FAHFA 20:4_18:0;O

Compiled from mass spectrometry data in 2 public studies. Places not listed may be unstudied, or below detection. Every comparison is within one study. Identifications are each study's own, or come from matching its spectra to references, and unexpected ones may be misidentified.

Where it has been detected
whole body (Haemonchus contortus)	1 study
intestinal lumen (Homo sapiens)	1 study
stool (Homo sapiens)	1 study